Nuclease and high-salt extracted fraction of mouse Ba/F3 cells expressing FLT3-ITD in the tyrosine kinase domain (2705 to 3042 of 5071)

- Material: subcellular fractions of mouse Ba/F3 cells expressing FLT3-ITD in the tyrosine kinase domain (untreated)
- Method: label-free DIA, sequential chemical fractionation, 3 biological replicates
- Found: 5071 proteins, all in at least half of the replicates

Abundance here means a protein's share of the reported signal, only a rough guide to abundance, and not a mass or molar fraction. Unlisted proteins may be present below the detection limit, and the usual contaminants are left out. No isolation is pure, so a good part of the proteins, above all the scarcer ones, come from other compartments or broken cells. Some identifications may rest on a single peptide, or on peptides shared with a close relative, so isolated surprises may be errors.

| Rank | Gene name | Protein id | Share (ppm) |
| --- | --- | --- | --- |
| 2705 | Chmp4b | Q9D8B3 | 27 |
| 2706 | Pus1 | Q9WU56 | 27 |
| 2707 | Atxn7l3 | A2AWT3 | 27 |
| 2708 | Cul9 | Q80TT8 | 27 |
| 2709 | Chid1 | Q922Q9 | 27 |
| 2710 | Mpg | Q04841 | 27 |
| 2711 | Coq8a | Q60936 | 27 |
| 2712 | Dbnl | Q62418 | 27 |
| 2713 | Lyz1 | P17897 | 27 |
| 2714 | Steap3 | Q8CI59 | 27 |
| 2715 | Gpi | P06745 | 27 |
| 2716 | Naa20 | P61600 | 27 |
| 2717 | Pdss1 | Q33DR2 | 27 |
| 2718 | Hspa4 | Q61316 | 27 |
| 2719 | Bmi1 | P25916 | 27 |
| 2720 | Dnajc21 | E9Q8D0 | 27 |
| 2721 | Pnisr | A2AJT4 | 27 |
| 2722 | Cenps | Q9D084 | 27 |
| 2723 | Nktr | P30415 | 27 |
| 2724 | Anapc4 | Q91W96 | 27 |
| 2725 | Sbds | P70122 | 27 |
| 2726 | Vamp7 | P70280 | 27 |
| 2727 | Fam76a | Q922G2 | 27 |
| 2728 | Ap1m1 | P35585 | 27 |
| 2729 | Mrps33 | Q9D2R8 | 27 |
| 2730 | Anln | Q8K298 | 27 |
| 2731 | Sgo2 | Sgo2 | 26 |
| 2732 | Ttf2 | Q5NC05 | 26 |
| 2733 | Gtpbp6 | Q3U6U5 | 26 |
| 2734 | Aldh16a1 | Q571I9 | 26 |
| 2735 | Psmd11 | Q8BG32 | 26 |
| 2736 | Msl3 | Q9WVG9 | 26 |
| 2737 | Psme1 | P97371 | 26 |
| 2738 | Pecam1 | Q08481 | 26 |
| 2739 | Usp14 | Q9JMA1 | 26 |
| 2740 | Hmgcl | P38060 | 26 |
| 2741 | Nmnat3 | Q99JR6 | 26 |
| 2742 | Asf1a | Q9CQE6 | 26 |
| 2743 | Sc5d | O88822 | 26 |
| 2744 | Nek7 | Q9ES74 | 26 |
| 2745 | Vwa3a | Q3UVV9 | 26 |
| 2746 | Blm | O88700 | 26 |
| 2747 | Med28 | Q920D3 | 26 |
| 2748 | Cdc20 | Q9JJ66 | 26 |
| 2749 | Etv6 | P97360 | 26 |
| 2750 | Icam2 | P35330 | 26 |
| 2751 | Clic1 | Q9Z1Q5 | 26 |
| 2752 | Tex2 | Q6ZPJ0 | 26 |
| 2753 | Dhrs7 | Q9CXR1 | 26 |
| 2754 | Nabp2 | Q8R2Y9 | 26 |
| 2755 | Mrpl53 | Q9D1H8 | 26 |
| 2756 | Pyroxd2 | Q3U4I7 | 26 |
| 2757 | Akap8 | Q9DBR0 | 26 |
| 2758 | Zzz3 | Q6KAQ7 | 26 |
| 2759 | Ptges2 | Q8BWM0 | 26 |
| 2760 | Mto1 | Q923Z3 | 26 |
| 2761 | Fam133b | Q9CVI2 | 26 |
| 2762 | Ehd2 | Q8BH64 | 26 |
| 2763 | Mapk15 | Q80Y86 | 26 |
| 2764 | Adpgk | Q8VDL4 | 26 |
| 2765 | Rps7 | P62082 | 26 |
| 2766 | Ipo7 | Q9EPL8 | 26 |
| 2767 | Pgghg | Q8BP56 | 26 |
| 2768 | Med30 | Q9CQI9 | 26 |
| 2769 | Gramd4 | Q8CB44 | 26 |
| 2770 | Mterf2 | Q8BKY8 | 26 |
| 2771 | Sorbs1 | Q62417 | 26 |
| 2772 | Mllt6 | Mllt6 | 26 |
| 2773 | Eif4a2 | P10630 | 26 |
| 2774 | Retreg3 | Q9CQV4 | 26 |
| 2775 | Vamp8 | O70404 | 26 |
| 2776 | Oard1 | Q8R5F3 | 26 |
| 2777 | Sdhd | Q9CXV1 | 26 |
| 2778 | Ezh1 | P70351 | 26 |
| 2779 | Foxp1 | P58462 | 26 |
| 2780 | Chsy1 | Q6ZQ11 | 26 |
| 2781 | Nudt18 | Q3U2V3 | 26 |
| 2782 | Bag1 | Q60739 | 26 |
| 2783 | Actr1b | Q8R5C5 | 26 |
| 2784 | Qpctl | Q8BH73 | 26 |
| 2785 | Haspin | Q9Z0R0 | 26 |
| 2786 | Ttc16 | Q8C1F5 | 26 |
| 2787 | Psmc4 | P54775 | 26 |
| 2788 | Pmf1 | Q9CPV5 | 26 |
| 2789 | Mpv17 | P19258 | 26 |
| 2790 | Csk | P41241 | 26 |
| 2791 | Numb | Q9QZS3 | 25 |
| 2792 | Tcf12 | Q61286 | 25 |
| 2793 | Anapc2 | Q8BZQ7 | 25 |
| 2794 | Arhgdib | Q61599 | 25 |
| 2795 | Trim56 | Q80VI1 | 25 |
| 2796 | Icmt | Q9EQK7 | 25 |
| 2797 | Clasp2 | Q8BRT1 | 25 |
| 2798 | Zbtb21 | Zbtb21 | 25 |
| 2799 | Pbxip1 | Q3TVI8 | 25 |
| 2800 | Rac2 | Q05144 | 25 |
| 2801 | Rnf6 | Q9DBU5 | 25 |
| 2802 | Zbtb17 | Q60821 | 25 |
| 2803 | Mnt | O08789 | 25 |
| 2804 | Psat1 | Q99K85 | 25 |
| 2805 | Zmat5 | Q9CQR5 | 25 |
| 2806 | Psmd12 | Q9D8W5 | 25 |
| 2807 | Ecpas | Q6PDI5 | 25 |
| 2808 | Maip1 | Q8BHE8 | 25 |
| 2809 | Cebpzos | Q8BTE5 | 25 |
| 2810 | Sumo2 | P61957 | 25 |
| 2811 | Ptdss1 | Q99LH2 | 25 |
| 2812 | Park7 | Q99LX0 | 25 |
| 2813 | Usp19 | Q3UJD6 | 25 |
| 2814 | Mff | Q6PCP5 | 25 |
| 2815 | Tm6sf1 | P58749 | 25 |
| 2816 | Wbp4 | Q61048 | 25 |
| 2817 | Mbtd1 | Q6P5G3 | 25 |
| 2818 | Itga4 | Q00651 | 25 |
| 2819 | Yif1b | Q9CX30 | 25 |
| 2820 | Tdp1 | Q8BJ37 | 25 |
| 2821 | Hsph1 | Q61699 | 25 |
| 2822 | Pnpla6 | Q3TRM4 | 25 |
| 2823 | Pck2 | Q8BH04 | 25 |
| 2824 | Kmt5a | Q2YDW7 | 25 |
| 2825 | Dedd | Q9Z1L3 | 25 |
| 2826 | Sp1 | O89090 | 25 |
| 2827 | Tmem68 | Q9D850 | 25 |
| 2828 | Tubg1 | P83887 | 25 |
| 2829 | Sucla2 | Q9Z2I9 | 25 |
| 2830 | Cenpx | Q8C4X1 | 25 |
| 2831 | Psmd2 | Q8VDM4 | 25 |
| 2832 | Cul3 | Q9JLV5 | 25 |
| 2833 | Pcgf1 | Q8R023 | 25 |
| 2834 | Ticrr | Q8BQ33 | 25 |
| 2835 | Slc37a4 | Slc37a4 | 25 |
| 2836 | Brd9 | Q3UQU0 | 25 |
| 2837 | Mrpl33 | Q9CQP0 | 25 |
| 2838 | Prim1 | P20664 | 25 |
| 2839 | Qsox2 | Q3TMX7 | 25 |
| 2840 | Cpd | O89001 | 25 |
| 2841 | Zbtb7a | O88939 | 25 |
| 2842 | Mrpl18 | Q9CQL5 | 25 |
| 2843 | Gpx4 | O70325 | 25 |
| 2844 | Zbtb11 | G5E8B9 | 25 |
| 2845 | Chchd6 | Q91VN4 | 25 |
| 2846 | Adam8 | Q05910 | 25 |
| 2847 | Rhog | P84096 | 25 |
| 2848 | Ggt7 | Q99JP7 | 24 |
| 2849 | Wrb | Wrb | 24 |
| 2850 | Ethe1 | Q9DCM0 | 24 |
| 2851 | Acd | Q5EE38 | 24 |
| 2852 | Ccdc22 | Q9JIG7 | 24 |
| 2853 | Vps4b | P46467 | 24 |
| 2854 | Sephs1 | Q8BH69 | 24 |
| 2855 | Cops2 | P61202 | 24 |
| 2856 | Sdcbp | O08992 | 24 |
| 2857 | Trim25 | Q61510 | 24 |
| 2858 | Ikzf1 | Q03267 | 24 |
| 2859 | Dcaf7 | P61963 | 24 |
| 2860 | Mrps26 | Q80ZS3 | 24 |
| 2861 | Cdc27 | A2A6Q5 | 24 |
| 2862 | Zcrb1 | Q9CZ96 | 24 |
| 2863 | Cdkn2aipnl | Q9D211 | 24 |
| 2864 | Znf319 | Q9ERR8 | 24 |
| 2865 | Ap2s1 | P62743 | 24 |
| 2866 | Atp23 | Q9CWQ3 | 24 |
| 2867 | Skap2 | Q3UND0 | 24 |
| 2868 | Gsr | P47791 | 24 |
| 2869 | Rpusd4 | Q9CWX4 | 24 |
| 2870 | Deaf1 | Q9Z1T5 | 24 |
| 2871 | Cenpa | O35216 | 24 |
| 2872 | D11Wsu47e | D11Wsu47e | 24 |
| 2873 | Cmtr1 | Q9DBC3 | 24 |
| 2874 | Aim2 | Q91VJ1 | 24 |
| 2875 | Rest | Q8VIG1 | 24 |
| 2876 | Txnip | Q8BG60 | 24 |
| 2877 | Galnt6 | Q8C7U7 | 24 |
| 2878 | Cyp20a1 | Q8BKE6 | 24 |
| 2879 | Xylt1 | Q811B1 | 24 |
| 2880 | Fmnl1 | Q9JL26 | 24 |
| 2881 | Med11 | Q9D8C6 | 24 |
| 2882 | Zfp41 | Q02526 | 24 |
| 2883 | Ccnl1 | Q52KE7 | 24 |
| 2884 | Clk2 | O35491 | 24 |
| 2885 | Phf12 | Q5SPL2 | 24 |
| 2886 | Mterf3 | Q8R3J4 | 24 |
| 2887 | Lims1 | Q99JW4 | 24 |
| 2888 | Tmem245 | B1AZA5 | 24 |
| 2889 | Ifi35 | Q9D8C4 | 24 |
| 2890 | Txndc15 | Q6P6J9 | 24 |
| 2891 | Lrp1b | Q9JI18 | 24 |
| 2892 | Rwdd2b | Q99M03 | 24 |
| 2893 | Kat5 | Q8CHK4 | 24 |
| 2894 | Pdp2 | Q504M2 | 24 |
| 2895 | Cul4a | Q3TCH7 | 24 |
| 2896 | B4galt7 | Q8R087 | 24 |
| 2897 | Wrap53 | Q8VC51 | 24 |
| 2898 | Spats2 | Q8K1N4 | 24 |
| 2899 | Kpna4 | O35343 | 24 |
| 2900 | Elf4 | Q9Z2U4 | 24 |
| 2901 | Gmpr2 | Q99L27 | 24 |
| 2902 | Dync1i2 | O88487 | 24 |
| 2903 | Cnot7 | Q60809 | 24 |
| 2904 | Mpp1 | P70290 | 24 |
| 2905 | Qars | Qars | 24 |
| 2906 | Capn1 | O35350 | 24 |
| 2907 | Igf1r | Q60751 | 24 |
| 2908 | Adck1 | Q9D0L4 | 24 |
| 2909 | Camlg | P49070 | 24 |
| 2910 | Ccdc127 | Q3TC33 | 24 |
| 2911 | Vps13c | Q8BX70 | 24 |
| 2912 | C3 | P01027 | 23 |
| 2913 | Fth1 | P09528 | 23 |
| 2914 | Ndufa3 | Q9CQ91 | 23 |
| 2915 | Cox7c | P17665 | 23 |
| 2916 | Cyfip1 | Q7TMB8 | 23 |
| 2917 | Mtg2 | Mtg2 | 23 |
| 2918 | Nfu1 | Q9QZ23 | 23 |
| 2919 | Tmem14c | Q9CQN6 | 23 |
| 2920 | Adprhl2 | Adprhl2 | 23 |
| 2921 | Lamtor1 | Q9CQ22 | 23 |
| 2922 | Naxd | Q9CZ42 | 23 |
| 2923 | Twf2 | Q9Z0P5 | 23 |
| 2924 | Pcgf6 | Q99NA9 | 23 |
| 2925 | Mcrip1 | Q3UGS4 | 23 |
| 2926 | Rce1 | P57791 | 23 |
| 2927 | Tmtc3 | Q8BRH0 | 23 |
| 2928 | Nub1 | P54729 | 23 |
| 2929 | Pou2f1 | P25425 | 23 |
| 2930 | Stx16 | Q8BVI5 | 23 |
| 2931 | Ldb1 | P70662 | 23 |
| 2932 | Cabin1 | Cabin1 | 23 |
| 2933 | Ilk | O55222 | 23 |
| 2934 | Prg2 | Q61878 | 23 |
| 2935 | Recql | Q9Z129 | 23 |
| 2936 | Pphln1 | Q8K2H1 | 23 |
| 2937 | Txnl1 | Q8CDN6 | 23 |
| 2938 | Coq8b | Q566J8 | 23 |
| 2939 | Gtpbp8 | Q9CY28 | 23 |
| 2940 | Banp | Q8VBU8 | 23 |
| 2941 | Sin3b | Q62141 | 23 |
| 2942 | Atp6v1a | P50516 | 23 |
| 2943 | Iqgap1 | Q9JKF1 | 23 |
| 2944 | Ogg1 | O08760 | 23 |
| 2945 | Mpo | P11247 | 23 |
| 2946 | Cenpe | Q6RT24 | 23 |
| 2947 | Sike1 | Q9CPR7 | 23 |
| 2948 | Gadd45gip1 | Q9CR59 | 23 |
| 2949 | Rab2a | P53994 | 23 |
| 2950 | Anapc5 | Q8BTZ4 | 23 |
| 2951 | Hltf | Q6PCN7 | 23 |
| 2952 | Nedd4 | P46935 | 23 |
| 2953 | Prkrip1 | Q9CWV6 | 23 |
| 2954 | Rbm45 | Q8BHN5 | 23 |
| 2955 | Zw10 | O54692 | 23 |
| 2956 | Gars | Gars | 23 |
| 2957 | Med19 | Q8C1S0 | 23 |
| 2958 | Slirp | Q9D8T7 | 23 |
| 2959 | Arl6ip6 | Q8BH07 | 23 |
| 2960 | Grk2 | Q99MK8 | 23 |
| 2961 | Cpox | P36552 | 23 |
| 2962 | Eif2b5 | Q8CHW4 | 23 |
| 2963 | Ncf4 | P97369 | 23 |
| 2964 | Alg6 | Q3TAE8 | 23 |
| 2965 | Ndufaf7 | Q9CWG8 | 23 |
| 2966 | Zbtb45 | Q52KG4 | 23 |
| 2967 | Mtg1 | Q8R2R6 | 23 |
| 2968 | Psmc6 | P62334 | 23 |
| 2969 | Gabpa | Q00422 | 23 |
| 2970 | Abhd10 | Q6PE15 | 23 |
| 2971 | Clp1 | Q99LI9 | 23 |
| 2972 | Hexim2 | Q3TVI4 | 23 |
| 2973 | Bcl2l13 | P59017 | 23 |
| 2974 | Cenpc | P49452 | 23 |
| 2975 | Hypk | Q9CR41 | 23 |
| 2976 | Polr2f | P61219 | 23 |
| 2977 | Ccnh | Q61458 | 22 |
| 2978 | Psap | Q61207 | 22 |
| 2979 | Ostf1 | Q62422 | 22 |
| 2980 | Cdk5rap1 | Q8BTW8 | 22 |
| 2981 | Ube2a | Q9Z255 | 22 |
| 2982 | Smim8 | Q9CQQ0 | 22 |
| 2983 | Suv39h2 | Q9EQQ0 | 22 |
| 2984 | Mrps18b | Q99N84 | 22 |
| 2985 | Tm9sf1 | Q9DBU0 | 22 |
| 2986 | Mrpl49 | Q9CQ40 | 22 |
| 2987 | Gstm5 | P48774 | 22 |
| 2988 | Tet3 | Q8BG87 | 22 |
| 2989 | Tmem230 | Q8CIB6 | 22 |
| 2990 | F10 | O88947 | 22 |
| 2991 | Psma4 | Q9R1P0 | 22 |
| 2992 | Cyfip2 | Q5SQX6 | 22 |
| 2993 | Trim24 | Q64127 | 22 |
| 2994 | Gnai3 | Q9DC51 | 22 |
| 2995 | Nkapd1 | Nkapd1 | 22 |
| 2996 | Psmb3 | Q9R1P1 | 22 |
| 2997 | Bccip | Q9CWI3 | 22 |
| 2998 | Pdlim7 | Q3TJD7 | 22 |
| 2999 | Nudt8 | Q9CR24 | 22 |
| 3000 | Nmt2 | O70311 | 22 |
| 3001 | Ppp1r12a | Q9DBR7 | 22 |
| 3002 | Srp54 | P14576 | 22 |
| 3003 | R3hdm1 | R3hdm1 | 22 |
| 3004 | Cers2 | Q924Z4 | 22 |
| 3005 | Emc10 | Q3TAS6 | 22 |
| 3006 | Pdcd5 | P56812 | 22 |
| 3007 | Eif2b4 | Q61749 | 22 |
| 3008 | Terf1 | P70371 | 22 |
| 3009 | Cad | B2RQC6 | 22 |
| 3010 | Zbtb44 | Q8R0A2 | 22 |
| 3011 | Lpcat1 | Q3TFD2 | 22 |
| 3012 | Kmt5b | Q3U8K7 | 22 |
| 3013 | Abcb8 | Q9CXJ4 | 22 |
| 3014 | Rasa3 | Q60790 | 22 |
| 3015 | Gba | Gba | 22 |
| 3016 | Nars2 | Q8BGV0 | 22 |
| 3017 | Uqcr11 | Q9CPX8 | 22 |
| 3018 | Nudt16 | Q6P3D0 | 22 |
| 3019 | Znf281 | Q99LI5 | 22 |
| 3020 | Prdx2 | Q61171 | 22 |
| 3021 | Otud4 | B2RRE7 | 22 |
| 3022 | Mars | Mars | 22 |
| 3023 | Tax1bp1 | Q3UKC1 | 22 |
| 3024 | Trerf1 | Q8BXJ2 | 22 |
| 3025 | Rnf126 | Q91YL2 | 22 |
| 3026 | Dhx34 | Q9DBV3 | 22 |
| 3027 | Cox10 | Q8CFY5 | 22 |
| 3028 | Chd9 | Q8BYH8 | 22 |
| 3029 | Cemip2 | Q5FWI3 | 22 |
| 3030 | Hmgn2 | P09602 | 22 |
| 3031 | Uso1 | Q9Z1Z0 | 22 |
| 3032 | Ptpre | P49446 | 22 |
| 3033 | Slk | O54988 | 22 |
| 3034 | Med18 | Q9CZ82 | 22 |
| 3035 | Hip1 | Q8VD75 | 22 |
| 3036 | Zfp644 | Zfp644 | 22 |
| 3037 | Mfge8 | P21956 | 22 |
| 3038 | Zfp444 | Zfp444 | 22 |
| 3039 | Gsn | P13020 | 22 |
| 3040 | Psmb4 | P99026 | 22 |
| 3041 | Flt3 | Q00342 | 22 |
| 3042 | Uqcrh | P99028 | 22 |